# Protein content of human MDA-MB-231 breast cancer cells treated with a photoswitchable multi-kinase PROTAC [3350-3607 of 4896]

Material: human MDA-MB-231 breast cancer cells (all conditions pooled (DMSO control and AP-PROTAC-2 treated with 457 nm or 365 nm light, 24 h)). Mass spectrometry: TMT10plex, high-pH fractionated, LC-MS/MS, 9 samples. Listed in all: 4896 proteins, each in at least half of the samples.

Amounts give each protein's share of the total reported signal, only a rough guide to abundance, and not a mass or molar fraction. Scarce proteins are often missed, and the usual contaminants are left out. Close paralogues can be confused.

gene,name,abundance (ppm)
NDUFAF1,"Complex I intermediate-associated protein 30, mitochondrial",37
CCS,Copper chaperone for superoxide dismutase,37
FDX1,"Adrenodoxin, mitochondrial",37
ERAL1,"GTPase Era, mitochondrial",37
STAU2,Double-stranded RNA-binding protein Staufen homolog 2,37
UTP4,U3 small nucleolar RNA-associated protein 4 homolog,37
TPM2,Tropomyosin beta chain,37
GALNT3,Polypeptide N-acetylgalactosaminyltransferase 3,37
CDC42EP4,Cdc42 effector protein 4,37
ZNF326,DBIRD complex subunit ZNF326,37
SDC1,Syndecan-1,37
MTIF3,"Translation initiation factor IF-3, mitochondrial",37
GGA1,ADP-ribosylation factor-binding protein GGA1,37
MRM1,"rRNA methyltransferase 1, mitochondrial",37
MIER1,Mesoderm induction early response protein 1,37
COG4,Conserved oligomeric Golgi complex subunit 4,37
ZFYVE19,Abscission/NoCut checkpoint regulator,37
SLC25A22/SLC25A18,Mitochondrial glutamate carrier 1,37
IDH3G,"Isocitrate dehydrogenase [NAD] subunit gamma, mitochondrial",37
DDX27,Probable ATP-dependent RNA helicase DDX27,37
NRF1,Nuclear respiratory factor 1,36
SORBS2,Sorbin and SH3 domain-containing protein 2,36
TP53BP1,TP53-binding protein 1,36
DDX47,Probable ATP-dependent RNA helicase DDX47,36
RUNX2/RUNX3,Runt-related transcription factor 2,36
RRP15,RRP15-like protein,36
FBXL18,F-box/LRR-repeat protein 18,36
JAGN1,Protein jagunal homolog 1,36
TBC1D10B,TBC1 domain family member 10B,36
TAOK3,Serine/threonine-protein kinase TAO3,36
MRPS18B,Small ribosomal subunit protein mS40,36
RBL1,Retinoblastoma-like protein 1,36
MSMO1,Methylsterol monooxygenase 1,36
NDUFA7,NADH dehydrogenase [ubiquinone] 1 alpha subcomplex subunit 7,36
CEP97,Centrosomal protein of 97 kDa,36
PTDSS2,Phosphatidylserine synthase 2,36
EMC8,ER membrane protein complex subunit 8,36
THG1L,Probable tRNA(His) guanylyltransferase,36
LLGL1,Lethal(2) giant larvae protein homolog 1,36
KHDRBS3,"KH domain-containing, RNA-binding, signal transduction-associated protein 3",36
AIFM2,Ferroptosis suppressor protein 1,36
GPC4,Glypican-4,36
ENY2,Transcription and mRNA export factor ENY2,36
POLR1B,DNA-directed RNA polymerase I subunit RPA2,36
MRPL35,Large ribosomal subunit protein bL35m,36
PIGK,GPI-anchor transamidase,36
SZRD1,SUZ RNA-binding domain-containing,36
ZNRD2,Protein ZNRD2,36
MRPS11,Small ribosomal subunit protein uS11m,36
TOE1,Target of EGR1 protein 1,36
RBM6,RNA-binding protein 6,36
TANC2,Protein TANC2,36
SYVN1,E3 ubiquitin-protein ligase synoviolin,36
TP53BP2,Apoptosis-stimulating of p53 protein 2,36
DUSP12,Dual specificity protein phosphatase 12,36
ANKZF1,tRNA endonuclease ANKZF1,36
LRRC20,Leucine-rich repeat-containing protein 20,36
MNAT1,CDK-activating kinase assembly factor MAT1,36
CNNM3,Metal transporter CNNM3,36
RRM2B,Ribonucleoside-diphosphate reductase subunit M2 B,36
SRGAP1/SRGAP3,SLIT-ROBO Rho GTPase-activating protein 1,35
GPAT4,Glycerol-3-phosphate acyltransferase 4,35
RCSD1,CapZ-interacting protein,35
HINT2,Adenosine 5'-monophosphoramidase HINT2,35
F2RL1,Proteinase-activated receptor 2,35
CPVL,Probable serine carboxypeptidase CPVL,35
EXOSC8,Exosome complex component RRP43,35
TMEM106B,Transmembrane protein 106B,35
SDF2L1,Stromal cell-derived factor 2-like protein 1,35
CA2,Carbonic anhydrase 2,35
BCS1L,Mitochondrial chaperone BCS1,35
TMTC3,Protein O-mannosyl-transferase TMTC3,35
HEATR1,HEAT repeat-containing protein 1,35
MAGI1,"Membrane-associated guanylate kinase, WW and PDZ domain-containing protein 1",35
LTN1,E3 ubiquitin-protein ligase listerin,35
SUGP1,SURP and G-patch domain-containing protein 1,35
GTF2E1,General transcription factor IIE subunit 1,35
ALG9,"Alpha-1,2-mannosyltransferase ALG9",35
ICMT,Protein-S-isoprenylcysteine O-methyltransferase,35
CCDC51,Mitochondrial potassium channel,35
AARS2,"Alanine--tRNA ligase, mitochondrial",35
WIPF2,WAS/WASL-interacting protein family member 2,35
LSR,Lipolysis-stimulated lipoprotein receptor,35
MRPL10,Large ribosomal subunit protein uL10m,35
SUN2,SUN domain-containing protein 2,35
SNRPD1,Small nuclear ribonucleoprotein Sm D1,35
MTCL1,Microtubule cross-linking factor 1,35
KIF20B,Kinesin-like protein KIF20B,35
MRPL18,Large ribosomal subunit protein uL18m,35
SNTB2,Beta-2-syntrophin,35
MRPL32,Large ribosomal subunit protein bL32m,35
H4C1,Histone H4,35
RBM33,RNA-binding protein 33,35
RER1,Protein RER1,35
GOLIM4,Golgi integral membrane protein 4,35
TTL,Tubulin--tyrosine ligase,35
TFB2M,"Dimethyladenosine transferase 2, mitochondrial",35
COX7A2,"Cytochrome c oxidase subunit 7A2, mitochondrial",35
GABPA,GA-binding protein alpha chain,35
NDUFB10,NADH dehydrogenase [ubiquinone] 1 beta subcomplex subunit 10,35
PRKCI,Protein kinase C iota type,35
CCNK,Cyclin-K,35
COG6,Conserved oligomeric Golgi complex subunit 6,35
PNKP,Bifunctional polynucleotide phosphatase/kinase,34
FNDC3B,Fibronectin type III domain-containing protein 3B,34
LSM3,U6 snRNA-associated Sm-like protein LSm3,34
TNFAIP2,Tumor necrosis factor alpha-induced protein 2,34
NOP16,Nucleolar protein 16,34
CYBC1,Cytochrome b-245 chaperone 1,34
ALG2,"Alpha-1,3/1,6-mannosyltransferase ALG2",34
SLC39A10,Zinc transporter ZIP10,34
IREB2,Iron-responsive element-binding protein 2,34
NFATC2IP,NFATC2-interacting protein,34
RNF10,E3 ubiquitin-protein ligase RNF10,34
PARG,Poly(ADP-ribose) glycohydrolase,34
TTC39C,Tetratricopeptide repeat protein 39C,34
GAA,Lysosomal alpha-glucosidase,34
GUK1,Guanylate kinase,34
MPZL1,Myelin protein zero-like protein 1,34
STX18,Syntaxin-18,34
MED4,Mediator of RNA polymerase II transcription subunit 4,34
VPS35L,VPS35 endosomal protein-sorting factor-like,34
SPIN1/SPIN3,Spindlin-1,34
GNB1L,Guanine nucleotide-binding protein subunit beta-like protein 1,34
CARS2,"Probable cysteine--tRNA ligase, mitochondrial",34
SPG11,Spatacsin,34
CCDC22,Coiled-coil domain-containing protein 22,34
IFIT2,Interferon-induced protein with tetratricopeptide repeats 2,34
VTI1A,Vesicle transport through interaction with t-SNAREs homolog 1A,34
CD2BP2,CD2 antigen cytoplasmic tail-binding protein 2,34
DCUN1D5,DCN1-like protein 5,34
NSUN5,28S rRNA (cytosine-C(5))-methyltransferase,34
SCD,Stearoyl-CoA desaturase,34
GPRIN1,G protein-regulated inducer of neurite outgrowth 1,34
OCLN,Occludin,33
SCRN2,Secernin-2,33
FAM98A,Protein FAM98A,33
TELO2,Telomere length regulation protein TEL2 homolog,33
PLAT,Tissue-type plasminogen activator,33
NCAPG2,Condensin-2 complex subunit G2,33
PRTFDC1,Phosphoribosyltransferase domain-containing protein 1,33
GINS2,DNA replication complex GINS protein PSF2,33
DPM3,Dolichol-phosphate mannosyltransferase subunit 3,33
FAU,Ubiquitin-like FUBI-ribosomal protein eS30 fusion protein,33
MICA,MHC class I polypeptide-related sequence A,33
FHL2,Four and a half LIM domains protein 2,33
EVPL,Envoplakin,33
DNAJA3,"DnaJ homolog subfamily A member 3, mitochondrial",33
ARMCX3,Armadillo repeat-containing X-linked protein 3,33
ZC3HAV1L,Zinc finger CCCH-type antiviral protein 1-like,33
FZD7,Frizzled-7,33
NDUFA6,NADH dehydrogenase [ubiquinone] 1 alpha subcomplex subunit 6,33
RPS6KA4,Ribosomal protein S6 kinase alpha-4,33
ERF,ETS domain-containing transcription factor ERF,33
DNAJC17,DnaJ homolog subfamily C member 17,33
WRAP53,Telomerase Cajal body protein 1,33
RBX1,E3 ubiquitin-protein ligase RBX1,33
JMJD1C,Probable JmjC domain-containing histone demethylation protein 2C,33
HMGN3,High mobility group nucleosome-binding domain-containing protein 3,33
RAB11FIP1,Rab11 family-interacting protein 1,33
KIF13A,Kinesin-like protein KIF13A,32
AIDA,"Axin interactor, dorsalization-associated protein",32
MAN2B1,Lysosomal alpha-mannosidase,32
FAM210A,Protein FAM210A,32
RAB9A,Ras-related protein Rab-9A,32
JAG1,Protein jagged-1,32
NOL11,Nucleolar protein 11,32
INTS3,Integrator complex subunit 3,32
SEH1L,Nucleoporin SEH1,32
RNASEH2B,Ribonuclease H2 subunit B,32
MOCS2,Molybdopterin synthase catalytic subunit,32
NRBF2,Nuclear receptor-binding factor 2,32
FAM83G,Protein FAM83G,32
WDR36,WD repeat-containing protein 36,32
ATR,Serine/threonine-protein kinase ATR,32
FRG1,Protein FRG1,32
DNAJC5,DnaJ homolog subfamily C member 5,32
PHLDA2,Pleckstrin homology-like domain family A member 2,32
ZC2HC1A,Zinc finger C2HC domain-containing protein 1A,32
AFTPH,Aftiphilin,32
USP16,Ubiquitin carboxyl-terminal hydrolase 16,32
USP4,Ubiquitin carboxyl-terminal hydrolase 4,32
ELOA,Elongin-A,32
MRPS10,Small ribosomal subunit protein uS10m,32
KCTD9,BTB/POZ domain-containing protein KCTD9,32
SELENOI,Ethanolaminephosphotransferase 1,32
PTP4A2,Protein tyrosine phosphatase type IVA 2,32
INPP1,Inositol polyphosphate 1-phosphatase,32
FNDC3A,Fibronectin type-III domain-containing protein 3A,32
RING1,E3 ubiquitin-protein ligase RING1,32
ADO,2-aminoethanethiol dioxygenase,32
DUS3L,tRNA-dihydrouridine(47) synthase [NAD(P)(+)]-like,31
NACC1,Nucleus accumbens-associated protein 1,31
GLRX2,"Glutaredoxin-2, mitochondrial",31
AGTPBP1,Cytosolic carboxypeptidase 1,31
RAB4A,Ras-related protein Rab-4A,31
IL6ST,Interleukin-6 receptor subunit beta,31
ZNF706,Zinc finger protein 706,31
UBE2G2,Ubiquitin-conjugating enzyme E2 G2,31
ARHGEF11,Rho guanine nucleotide exchange factor 11,31
TRIP4,Activating signal cointegrator 1,31
CALCOCO2,Calcium-binding and coiled-coil domain-containing protein 2,31
DOP1B,Protein DOP1B,31
PRNP,Major prion protein,31
TOR1B,Torsin-1B,31
ZMAT2,Zinc finger matrin-type protein 2,31
TXNRD2,"Thioredoxin reductase 2, mitochondrial",31
GINS3,DNA replication complex GINS protein PSF3,31
CETN2,Centrin-2,31
ANAPC4,Anaphase-promoting complex subunit 4,31
ITPRIP,"Inositol 1,4,5-trisphosphate receptor-interacting protein",31
VPS16,Vacuolar protein sorting-associated protein 16 homolog,31
EXOC6,Exocyst complex component 6,31
PEX3,Peroxisomal biogenesis factor 3,31
MICU2,"Calcium uptake protein 2, mitochondrial",31
ABCB7,"Iron-sulfur clusters transporter ABCB7, mitochondrial",31
NAF1,H/ACA ribonucleoprotein complex non-core subunit NAF1,31
CUL7,Cullin-7,31
EXOSC1,Exosome complex component CSL4,31
MLPH,Melanophilin,31
ABCD4,Lysosomal cobalamin transporter ABCD4,30
MRPS16,Small ribosomal subunit protein bS16m,30
CDH11,Cadherin-11,30
ATL1,Atlastin-1,30
NT5C,"5'(3')-deoxyribonucleotidase, cytosolic type",30
FECH,"Ferrochelatase, mitochondrial",30
TMEM70,"Transmembrane protein 70, mitochondrial",30
RNF114,E3 ubiquitin-protein ligase RNF114,30
UBQLN2,Ubiquilin-2,30
APOO,MICOS complex subunit MIC26,30
GLUL,Glutamine synthetase,30
NANP,N-acylneuraminate-9-phosphatase,30
SLC12A9,Solute carrier family 12 member 9,30
WWP2,NEDD4-like E3 ubiquitin-protein ligase WWP2,30
DHRS11,Dehydrogenase/reductase SDR family member 11,30
ETFDH,"Electron transfer flavoprotein-ubiquinone oxidoreductase, mitochondrial",30
MAP3K2,Mitogen-activated protein kinase kinase kinase 2,30
CD46,Membrane cofactor protein,30
WDR45B,WD repeat domain phosphoinositide-interacting protein 3,30
GCC2,GRIP and coiled-coil domain-containing protein 2,30
NCOA7,Nuclear receptor coactivator 7,30
GATD3,"Glutamine amidotransferase-like class 1 domain-containing protein 3, mitochondrial",30
WDR43,WD repeat-containing protein 43,30
ABCC1,Multidrug resistance-associated protein 1,30
COMMD9,COMM domain-containing protein 9,30
HIRIP3,HIRA-interacting protein 3,30
TJAP1,Tight junction-associated protein 1,30
TMCC3,Transmembrane and coiled-coil domain protein 3,30
MRI1,Methylthioribose-1-phosphate isomerase,30
LMBRD2,G-protein coupled receptor-associated protein LMBRD2,30
NDUFS7,"NADH dehydrogenase [ubiquinone] iron-sulfur protein 7, mitochondrial",30
RAB31,Ras-related protein Rab-31,30
NDUFB6,NADH dehydrogenase [ubiquinone] 1 beta subcomplex subunit 6,30
LRP1,Prolow-density lipoprotein receptor-related protein 1,30
STOM,Stomatin,30
MRPL14,Large ribosomal subunit protein uL14m,30
SENP3,Sentrin-specific protease 3,30
MTG1,Mitochondrial ribosome-associated GTPase 1,29